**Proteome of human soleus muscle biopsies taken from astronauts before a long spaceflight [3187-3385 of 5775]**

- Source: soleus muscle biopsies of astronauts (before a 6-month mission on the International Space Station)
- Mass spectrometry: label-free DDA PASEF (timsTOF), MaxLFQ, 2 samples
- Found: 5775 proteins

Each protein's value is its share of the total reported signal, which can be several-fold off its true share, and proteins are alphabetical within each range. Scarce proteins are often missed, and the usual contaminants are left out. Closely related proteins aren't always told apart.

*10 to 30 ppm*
- ABCF2 ATP-binding cassette sub-family F member 2
- ACTR3 Actin-related protein 3
- ACTR5 Actin-related protein 5
- ACYP1 Acylphosphatase-1
- AFM Afamin
- AKAP11 A-kinase anchor protein 11
- ANKFY1 Rabankyrin-5
- ANO10 Anoctamin-10
- AP2A2 AP-2 complex subunit alpha-2
- APRT Adenine phosphoribosyltransferase
- ARHGAP1 Rho GTPase-activating protein 1
- ARHGAP24 Rho GTPase-activating protein 24
- ARHGEF2 Rho guanine nucleotide exchange factor 2
- ARK2N Protein ARK2N
- ARL1 ADP-ribosylation factor-like protein 1
- ATPAF1 ATP synthase mitochondrial F1 complex assembly factor 1
- B3GALT6 Beta-1,3-galactosyltransferase 6
- BAG2 BAG family molecular chaperone regulator 2
- BAG6 Large proline-rich protein BAG6
- BAIAP2L1 BAR/IMD domain-containing adapter protein 2-like 1
- BAZ1A Bromodomain adjacent to zinc finger domain protein 1A
- BPIFB1 BPI fold-containing family B member 1
- BROX BRO1 domain-containing protein BROX
- C2 Complement C2
- CCDC137 Coiled-coil domain-containing protein 137
- CCDC186 Coiled-coil domain-containing protein 186
- CCDC90B Coiled-coil domain-containing protein 90B, mitochondrial
- CDH5 Cadherin-5
- CEBPB CCAAT/enhancer-binding protein beta
- CELF1 CUGBP Elav-like family member 1
- CHCHD6 MICOS complex subunit MIC25
- CISD2 CDGSH iron-sulfur domain-containing protein 2
- CLASP1 CLIP-associating protein 1
- CLEC3B Tetranectin
- COBLL1 Cordon-bleu protein-like 1
- CORO1B Coronin-1B
- CORO7 Coronin-7
- COX11 Cytochrome c oxidase assembly protein COX11, mitochondrial
- CPNE7 Copine-7
- CRYL1 Lambda-crystallin homolog
- DCTD Deoxycytidylate deaminase
- DCUN1D3 DCN1-like protein 3
- DDX41 Probable ATP-dependent RNA helicase DDX41
- DDX56 Probable ATP-dependent RNA helicase DDX56
- DPP7 Dipeptidyl peptidase 2
- EIF3D Eukaryotic translation initiation factor 3 subunit D
- EIF3G Eukaryotic translation initiation factor 3 subunit G
- ELP4 Elongator complex protein 4
- ELP6 Elongator complex protein 6
- ERO1A ERO1-like protein alpha
- EWSR1 RNA-binding protein EWS
- FAS Tumor necrosis factor receptor superfamily member 6
- FASN Fatty acid synthase
- FBXO30 F-box only protein 30
- FCHSD2 F-BAR and double SH3 domains protein 2
- FNBP1 Formin-binding protein 1
- GAK Cyclin-G-associated kinase
- GCN1 Stalled ribosome sensor GCN1
- GEMIN2 Gem-associated protein 2
- GLG1 Golgi apparatus protein 1
- GNPTAB N-acetylglucosamine-1-phosphotransferase subunits alpha/beta
- GTF2E1 General transcription factor IIE subunit 1
- GULP1 PTB domain-containing engulfment adapter protein 1
- HAUS4 HAUS augmin-like complex subunit 4
- HBZ Hemoglobin subunit zeta
- HDLBP Vigilin
- HERC4 Probable E3 ubiquitin-protein ligase HERC4
- HS1BP3 HCLS1-binding protein 3
- HSPA12A Heat shock 70 kDa protein 12A
- IGF2BP3 Insulin-like growth factor 2 mRNA-binding protein 3
- IL17RA Interleukin-17 receptor A
- ILF2 Interleukin enhancer-binding factor 2
- IMPDH2 Inosine-5'-monophosphate dehydrogenase
- INPP4B Inositol polyphosphate 4-phosphatase type II
- IRF2BP1 Interferon regulatory factor 2-binding protein 1
- ISCU Iron-sulfur cluster assembly enzyme ISCU
- KAT8 Histone acetyltransferase KAT8
- KDM2A Lysine-specific demethylase 2A
- LACTB2 Endoribonuclease LACTB2
- LANCL2 LanC-like protein 2
- LGALS3BP Galectin-3-binding protein
- LMTK2 Serine/threonine-protein kinase LMTK2
- LNPK Endoplasmic reticulum junction formation protein lunapark
- LTBP2 Latent-transforming growth factor beta-binding protein 2
- LUC7L3 Luc7-like protein 3
- MAN1B1 Endoplasmic reticulum mannosyl-oligosaccharide 1,2-alpha-mannosidase
- MAN2B2 Epididymis-specific alpha-mannosidase
- MAP7D3 MAP7 domain-containing protein 3
- MAX Protein max
- MED12 Mediator of RNA polymerase II transcription subunit 12
- MESD LRP chaperone MESD
- MGLL Monoglyceride lipase
- MIA2 Melanoma inhibitory activity protein 2
- MIB1 E3 ubiquitin-protein ligase MIB1
- MRPL50 Large ribosomal subunit protein mL50
- MRPS25 Small ribosomal subunit protein mS25
- MRRF Ribosome-recycling factor, mitochondrial
- MTMR12 Myotubularin-related protein 12
- NAA10 N-alpha-acetyltransferase 10
- NDUFA2 NADH dehydrogenase [ubiquinone] 1 alpha subcomplex subunit 2
- NECAP2 Adaptin ear-binding coat-associated protein 2
- NID2 Nidogen-2
- NIF3L1 NIF3-like protein 1
- NLRX1 NLR family member X1
- NOVA1/NOVA2 RNA-binding protein Nova-1
- NT5DC1 5'-nucleotidase domain-containing protein 1
- NUCB1 Nucleobindin-1
- NUMBL Numb-like protein
- NUP88 Nuclear pore complex protein Nup88
- ODF2 Outer dense fiber protein 2
- P3H2 Prolyl 3-hydroxylase 2
- PAPPA Pappalysin-1
- PCYT2 Ethanolamine-phosphate cytidylyltransferase
- PDPR Pyruvate dehydrogenase phosphatase regulatory subunit, mitochondrial
- PEAK1 Inactive tyrosine-protein kinase PEAK1
- PEX11B Peroxisomal membrane protein 11B
- PFKFB2 6-phosphofructo-2-kinase/fructose-2,6-bisphosphatase 2
- PGLYRP2 N-acetylmuramoyl-L-alanine amidase
- PHAF1 Phagosome assembly factor 1
- PHAX Phosphorylated adapter RNA export protein
- PHF6 PHD finger protein 6
- PI4KA Phosphatidylinositol 4-kinase alpha
- PIGR Polymeric immunoglobulin receptor
- PIP4K2B Phosphatidylinositol 5-phosphate 4-kinase type-2 beta
- PIPSL Putative PIP5K1A and PSMD4-like protein
- PITRM1 Presequence protease, mitochondrial
- PLXND1 Plexin-D1
- POLA1 DNA polymerase alpha catalytic subunit
- POLB DNA polymerase beta
- POM121C Nuclear envelope pore membrane protein POM 121C
- PPAT Amidophosphoribosyltransferase
- PPP1R3D Protein phosphatase 1 regulatory subunit 3D
- PPWD1 Peptidylprolyl isomerase domain and WD repeat-containing protein 1
- PRKAB1 5'-AMP-activated protein kinase subunit beta-1
- PRKAR1B cAMP-dependent protein kinase type I-beta regulatory subunit
- PRKD1 Serine/threonine-protein kinase D1
- PTPRF Receptor-type tyrosine-protein phosphatase F
- RACK1 Small ribosomal subunit protein RACK1
- RBBP6 E3 ubiquitin-protein ligase RBBP6
- RBCK1 RanBP-type and C3HC4-type zinc finger-containing protein 1
- RELA Transcription factor p65
- RFK Riboflavin kinase
- RNASEL 2-5A-dependent ribonuclease
- RNF123 E3 ubiquitin-protein ligase RNF123
- RPIA Ribose-5-phosphate isomerase
- RPL14 Large ribosomal subunit protein eL14
- RPL32 Large ribosomal subunit protein eL32
- RPL34 Large ribosomal subunit protein eL34
- RRAGC/RRAGD Ras-related GTP-binding protein C
- RRP1B Ribosomal RNA processing protein 1 homolog B
- RTF2 Replication termination factor 2
- SCML2 Sex comb on midleg-like protein 2
- SCPEP1 Retinoid-inducible serine carboxypeptidase
- SCUBE3 Signal peptide, CUB and EGF-like domain-containing protein 3
- SERPINB2 Plasminogen activator inhibitor 2
- SERPINF1 Pigment epithelium-derived factor
- SH3BGRL Adapter SH3BGRL
- SKIC8 Superkiller complex protein 8
- SLC30A6 Zinc transporter 6
- SMAP2 Stromal membrane-associated protein 2
- SMARCA4 SWI/SNF-related matrix-associated actin-dependent regulator of chromatin subfamily A member 4
- SNRPD2 Small nuclear ribonucleoprotein Sm D2
- SPTA1 Spectrin alpha chain, erythrocytic 1
- SRGAP1 SLIT-ROBO Rho GTPase-activating protein 1
- STAC3 SH3 and cysteine-rich domain-containing protein 3
- STRN3 Striatin-3
- SYF2 Pre-mRNA-splicing factor SYF2
- SYT11 Synaptotagmin-11
- TASOR Protein TASOR
- TBCEL Tubulin-specific chaperone cofactor E-like protein
- TCEA3 Transcription elongation factor A protein 3
- THOC3 THO complex subunit 3
- TIA1 Cytotoxic granule associated RNA binding protein TIA1
- TMEM106B Transmembrane protein 106B
- TOLLIP Toll-interacting protein
- TOMM34 Mitochondrial import receptor subunit TOM34
- TRAPPC8 Trafficking protein particle complex subunit 8
- TRIM47 E3 ubiquitin-protein ligase TRIM47
- TRMT1L tRNA (guanine(27)-N(2))-dimethyltransferase
- TSR2 Pre-rRNA-processing protein TSR2 homolog
- TTC5 Tetratricopeptide repeat protein 5
- TUBGCP6 Gamma-tubulin complex component 6
- UBE2T Ubiquitin-conjugating enzyme E2 T
- UBXN7 UBX domain-containing protein 7
- UFD1 Ubiquitin recognition factor in ER-associated degradation protein 1
- UTP20 Small subunit processome component 20 homolog
- UTP25 U3 small nucleolar RNA-associated protein 25 homolog
- VAT1 Synaptic vesicle membrane protein VAT-1 homolog
- VPS33B Vacuolar protein sorting-associated protein 33B
- VPS35L VPS35 endosomal protein-sorting factor-like
- VPS41 Vacuolar protein sorting-associated protein 41 homolog
- WASHC5 WASH complex subunit 5
- WDR70 WD repeat-containing protein 70
- WLS Protein wntless homolog
- YKT6 Synaptobrevin homolog YKT6
- ZMYM4 Zinc finger MYM-type protein 4
- ZMYND11 Zinc finger MYND domain-containing protein 11
- ZNF22 Zinc finger protein 22
- ZNF511 Zinc finger protein 511